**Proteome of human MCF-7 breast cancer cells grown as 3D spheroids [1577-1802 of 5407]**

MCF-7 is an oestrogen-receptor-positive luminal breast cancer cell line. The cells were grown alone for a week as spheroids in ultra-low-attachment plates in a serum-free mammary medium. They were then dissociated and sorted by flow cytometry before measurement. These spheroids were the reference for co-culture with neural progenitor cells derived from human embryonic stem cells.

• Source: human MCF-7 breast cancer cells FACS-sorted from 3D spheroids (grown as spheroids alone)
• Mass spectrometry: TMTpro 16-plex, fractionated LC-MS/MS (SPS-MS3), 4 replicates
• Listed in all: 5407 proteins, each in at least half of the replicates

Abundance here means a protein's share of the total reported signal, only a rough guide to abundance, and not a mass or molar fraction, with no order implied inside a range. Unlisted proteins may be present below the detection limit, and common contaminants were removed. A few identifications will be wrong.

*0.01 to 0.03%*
gene_name,protein_name
ACAT2,"Acetyl-CoA acetyltransferase, cytosolic"
AHCYL1,S-adenosylhomocysteine hydrolase-like protein 1
AK5,Adenylate kinase isoenzyme 5
AMY2A,Pancreatic alpha-amylase
ANKS1A,Ankyrin repeat and SAM domain-containing protein 1A
ANKZF1,tRNA endonuclease ANKZF1
AP1M2,AP-1 complex subunit mu-2
ARAF,Serine/threonine-protein kinase A-Raf
ARFGAP2,ADP-ribosylation factor GTPase-activating protein 2
ARHGAP12,Rho GTPase-activating protein 12
ARHGEF11,Rho guanine nucleotide exchange factor 11
ARL3,ADP-ribosylation factor-like protein 3
ARPC4,Actin-related protein 2/3 complex subunit 4
ASMTL,Probable bifunctional dTTP/UTP pyrophosphatase/methyltransferase protein
ATP6V1C1,V-type proton ATPase subunit C 1
ATP6V1D,V-type proton ATPase subunit D
BABAM1,BRISC and BRCA1-A complex member 1
BAX,Apoptosis regulator BAX
BAZ1B,Tyrosine-protein kinase BAZ1B
BCAM,Basal cell adhesion molecule
BMS1,Ribosome biogenesis protein BMS1 homolog
BPHL,Serine hydrolase BPHL
CARS2,"Probable cysteine--tRNA ligase, mitochondrial"
CAT,Catalase
CC2D1B,Coiled-coil and C2 domain-containing protein 1B
CCDC12,Coiled-coil domain-containing protein 12
CDH1,Cadherin-1
CHD1L,Chromodomain-helicase-DNA-binding protein 1-like
CIC,Protein capicua homolog
CIRBP,Cold-inducible RNA-binding protein
CKAP4,Cytoskeleton-associated protein 4
CMAS,N-acylneuraminate cytidylyltransferase
COG1,Conserved oligomeric Golgi complex subunit 1
COG4,Conserved oligomeric Golgi complex subunit 4
CPNE1,Copine-1
CPSF1,Cleavage and polyadenylation specificity factor subunit 1
CSNK2B,Casein kinase II subunit beta
CTBP2,C-terminal-binding protein 2
CYFIP2,Cytoplasmic FMR1-interacting protein 2
DCTN2,Dynactin subunit 2
DDX20,Probable ATP-dependent RNA helicase DDX20
DDX24,ATP-dependent RNA helicase DDX24
DHX16,Pre-mRNA-splicing factor ATP-dependent RNA helicase DHX16
DHX30,ATP-dependent RNA helicase DHX30
DLG3,Disks large homolog 3
DNLZ,DNL-type zinc finger protein
DNMBP,Dynamin-binding protein
DSG2,Desmoglein-2
DUSP3,Dual specificity protein phosphatase 3
DYRK1A,Dual specificity tyrosine-phosphorylation-regulated kinase 1A
EIF1,Eukaryotic translation initiation factor 1
EIF2S3,Eukaryotic translation initiation factor 2 subunit 3
EIF4E2,Eukaryotic translation initiation factor 4E type 2
ELOA,Elongin-A
ELOC,Elongin-C
EPS8L2,Epidermal growth factor receptor kinase substrate 8-like protein 2
ERP44,Endoplasmic reticulum resident protein 44
EVI5,Ecotropic viral integration site 5 protein homolog
FAM120B,Constitutive coactivator of peroxisome proliferator-activated receptor gamma
FAM120C,Constitutive coactivator of PPAR-gamma-like protein 2
FAM98B,Protein FAM98B
FCHO2,F-BAR domain only protein 2
FCHSD1,F-BAR and double SH3 domains protein 1
FILIP1L,Filamin A-interacting protein 1-like
FIP1L1,Pre-mRNA 3'-end-processing factor FIP1
FKBP9,Peptidyl-prolyl cis-trans isomerase FKBP9
FLOT1,Flotillin-1
FNBP1,Formin-binding protein 1
FOXK1,Forkhead box protein K1
FTO,Alpha-ketoglutarate-dependent dioxygenase FTO
GALK1,Galactokinase
GATAD2B,Transcriptional repressor p66-beta
GBA1,Lysosomal acid glucosylceramidase
GCLC,Glutamate--cysteine ligase catalytic subunit
GET3,ATPase GET3
GGA1,ADP-ribosylation factor-binding protein GGA1
GNAI3,Guanine nucleotide-binding protein G(i) subunit alpha-3
GNS,N-acetylglucosamine-6-sulfatase
GPX4,Phospholipid hydroperoxide glutathione peroxidase GPX4
GTF2F2,General transcription factor IIF subunit 2
GUK1,Guanylate kinase
GYG1,Glycogenin-1
H6PD,GDH/6PGL endoplasmic bifunctional protein
HOOK3,Protein Hook homolog 3
HSPA14,Heat shock 70 kDa protein 14
IFT81,Intraflagellar transport protein 81 homolog
IMPDH1,Inosine-5'-monophosphate dehydrogenase 1
IRGQ,Immunity-related GTPase family Q protein
ITGA3,Integrin alpha-3
ITSN1,Intersectin-1
IVD,"Isovaleryl-CoA dehydrogenase, mitochondrial"
KGD4,Alpha-ketoglutarate dehydrogenase component 4
KIF15,Kinesin-like protein KIF15
KPNA1,Importin subunit alpha-5
MAN1B1,"Endoplasmic reticulum mannosyl-oligosaccharide 1,2-alpha-mannosidase"
MINPP1,Multiple inositol polyphosphate phosphatase 1
MISP,Mitotic interactor and substrate of PLK1
MOGS,Mannosyl-oligosaccharide glucosidase
MORF4L1,Mortality factor 4-like protein 1
MPHOSPH10,U3 small nucleolar ribonucleoprotein protein MPP10
MPST,3-mercaptopyruvate sulfurtransferase
MRE11,Double-strand break repair protein MRE11
MRPL37,Large ribosomal subunit protein mL37
MTA1,Metastasis-associated protein MTA1
MTDH,Protein LYRIC
MTMR6,"Phosphatidylinositol-3,5-bisphosphate 3-phosphatase MTMR6"
MYO1E,Unconventional myosin-Ie
MYO5C,Unconventional myosin-Vc
NAA50,N-alpha-acetyltransferase 50
NAB2,NGFI-A-binding protein 2
NABP2,SOSS complex subunit B1
NAE1,NEDD8-activating enzyme E1 regulatory subunit
NCAPD2,Condensin complex subunit 1
NCOA3,Nuclear receptor coactivator 3
NCOA5,Nuclear receptor coactivator 5
NDUFA10,"NADH dehydrogenase [ubiquinone] 1 alpha subcomplex subunit 10, mitochondrial"
NELFCD,Negative elongation factor C/D
NHERF2,Na(+)/H(+) exchange regulatory cofactor NHE-RF2
NMT1,Glycylpeptide N-tetradecanoyltransferase 1
NOL6,Nucleolar protein 6
NRAS,GTPase NRas
NSMCE3,Non-structural maintenance of chromosomes element 3 homolog
NT5C3A,Cytosolic 5'-nucleotidase 3A
NUDT3,Diphosphoinositol polyphosphate phosphohydrolase 1
NUMB,Protein numb homolog
OXR1,Oxidation resistance protein 1
PANK4,4'-phosphopantetheine phosphatase
PCYT2,Ethanolamine-phosphate cytidylyltransferase
PDCL3,Phosducin-like protein 3
PDIA5,Protein disulfide-isomerase A5
PDP1,"[Pyruvate dehydrogenase [acetyl-transferring]]-phosphatase 1, mitochondrial"
PDXK,Pyridoxal kinase
PGP,Glycerol-3-phosphate phosphatase
PHRF1,PHD and RING finger domain-containing protein 1
PIP4K2A,Phosphatidylinositol 5-phosphate 4-kinase type-2 alpha
PIP4K2C,Phosphatidylinositol 5-phosphate 4-kinase type-2 gamma
PKLR,Pyruvate kinase PKLR
PKN1,Serine/threonine-protein kinase N1
PKN2,Serine/threonine-protein kinase N2
POLR3A,DNA-directed RNA polymerase III subunit RPC1
POLR3C,DNA-directed RNA polymerase III subunit RPC3
PPA1,Inorganic pyrophosphatase
PPP1R21,Protein phosphatase 1 regulatory subunit 21
PPP2R5D,Serine/threonine-protein phosphatase 2A 56 kDa regulatory subunit delta isoform
PPP2R5E,Serine/threonine-protein phosphatase 2A 56 kDa regulatory subunit epsilon isoform
PRC1,Protein regulator of cytokinesis 1
PRCP,Lysosomal Pro-X carboxypeptidase
PRKACB,cAMP-dependent protein kinase catalytic subunit beta
PRKAR1A,cAMP-dependent protein kinase type I-alpha regulatory subunit
PRPSAP1,Phosphoribosyl pyrophosphate synthase-associated protein 1
PSMA2,Proteasome subunit alpha type-2
PSMB3,Proteasome subunit beta type-3
PTPN12,Tyrosine-protein phosphatase non-receptor type 12
PYM1,Partner of Y14 and mago
RAB3GAP1,Rab3 GTPase-activating protein catalytic subunit
RALA,Ras-related protein Ral-A
RBM26,RNA-binding protein 26
RBM8A,RNA-binding protein 8A
RCC1,Regulator of chromosome condensation
RCOR3,REST corepressor 3
REL,Proto-oncogene c-Rel
RHPN2,Rhophilin-2
RING1,E3 ubiquitin-protein ligase RING1
RO60,RNA-binding protein RO60
RPA2,Replication protein A 32 kDa subunit
RPAP1,RNA polymerase II-associated protein 1
RPIA,Ribose-5-phosphate isomerase
RPL12,Large ribosomal subunit protein uL11
RPL18A,Large ribosomal subunit protein eL20
RPL27A,Large ribosomal subunit protein uL15
RPL35,Large ribosomal subunit protein uL29
RPS20,Small ribosomal subunit protein uS10
RPS25,Small ribosomal subunit protein eS25
RPS27L,Ribosomal protein eS27-like
RUFY2,RUN and FYVE domain-containing protein 2
SCAF8,SR-related and CTD-associated factor 8
SCAMP3,Secretory carrier-associated membrane protein 3
SEC24A,Protein transport protein Sec24A
SFSWAP,"Splicing factor, suppressor of white-apricot homolog"
SH3GLB1,Endophilin-B1
SMARCC1,SWI/SNF complex subunit SMARCC1
SMARCE1,SWI/SNF-related matrix-associated actin-dependent regulator of chromatin subfamily E member 1
SMC6,Structural maintenance of chromosomes protein 6
SMS,Spermine synthase
SNRPE,Small nuclear ribonucleoprotein E
SNX17,Sorting nexin-17
SNX30,Sorting nexin-30
SRGAP2,SLIT-ROBO Rho GTPase-activating protein 2
SRP9,Signal recognition particle 9 kDa protein
STAG2,Cohesin subunit SA-2
STK10,Serine/threonine-protein kinase 10
STRN3,Striatin-3
SYF2,Pre-mRNA-splicing factor SYF2
TACSTD2,Tumor-associated calcium signal transducer 2
TBC1D2B,TBC1 domain family member 2B
TBC1D5,TBC1 domain family member 5
TBK1,Serine/threonine-protein kinase TBK1
TCOF1,Treacle protein
THOC2,THO complex subunit 2
THOC5,THO complex subunit 5
TOLLIP,Toll-interacting protein
TPX2,Targeting protein for Xklp2
TRIOBP,TRIO and F-actin-binding protein
TRMT10C,tRNA methyltransferase 10 homolog C
TRRAP,Transformation/transcription domain-associated protein
TUBGCP2,Gamma-tubulin complex component 2
TXNDC17,Thioredoxin domain-containing protein 17
UBAP2L,Ubiquitin-associated protein 2-like
UBE3A,Ubiquitin-protein ligase E3A
UBE4B,Ubiquitin conjugation factor E4 B
UBXN1,UBX domain-containing protein 1
UNG,Uracil-DNA glycosylase
UPF2,Regulator of nonsense transcripts 2
USP4,Ubiquitin carboxyl-terminal hydrolase 4
VIPAS39,Spermatogenesis-defective protein 39 homolog
VPS13A,Intermembrane lipid transfer protein VPS13A
VPS33B,Vacuolar protein sorting-associated protein 33B
VPS35,Vacuolar protein sorting-associated protein 35
VPS4A,Vacuolar protein sorting-associated protein 4A
WDR3,WD repeat-containing protein 3
YES1,Tyrosine-protein kinase Yes
YWHAQ,14-3-3 protein theta
ZC3H7A,Zinc finger CCCH domain-containing protein 7A
ZHX3,Zinc fingers and homeoboxes protein 3
ZMAT2,Zinc finger matrin-type protein 2
ZNF346,Zinc finger protein 346